**Macaca fascicularis CAPN1 (Calpain-1 catalytic subunit)**

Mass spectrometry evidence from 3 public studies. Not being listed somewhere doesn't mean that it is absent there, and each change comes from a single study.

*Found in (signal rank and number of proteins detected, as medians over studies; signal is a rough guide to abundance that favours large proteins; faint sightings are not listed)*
* spinal cord  rank 440 of 5200 (1 study)
* cerebral cortex  rank 880 of 5300 (1 study)
* liver  rank 990 of 4300 (1 study)

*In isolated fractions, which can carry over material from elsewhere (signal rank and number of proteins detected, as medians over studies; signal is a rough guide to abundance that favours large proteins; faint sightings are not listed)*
* cerebral cortex, synaptosomes  rank 1500 of 7900 (1 study)